ecfT – Energy-coupling factor transporter transmembrane protein EcfT, Staphylococcus aureus

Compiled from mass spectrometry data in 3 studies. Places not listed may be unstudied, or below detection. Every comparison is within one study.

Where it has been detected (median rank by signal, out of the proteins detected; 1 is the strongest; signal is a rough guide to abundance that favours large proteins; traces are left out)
- cultured cells	no. 1300 of 1900 (2 studies, 1200 to 1300)

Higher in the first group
- ciprofloxacin-resistant Staphylococcus aureus (strain NCTC 8325 background); A549 cell infection environment vs TSB medium: 1.6-fold (n=3)

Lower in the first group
- cells of Staphylococcus aureus USA300 LAC grown in TSB; 6 h vs 3 h of growth: 1.6-fold (n=4)
- cells of Staphylococcus aureus USA300 LAC grown in TSB; 16 h vs 3 h of growth: 1.8-fold (n=4)

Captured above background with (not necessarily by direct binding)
- Staphylococcus aureus USA300 Lac (JE2) cells, UV-irradiated, biotin-clicked and streptavidin-enriched; 6 µM L15 probe vs DMSO: 2.7-fold (n=4)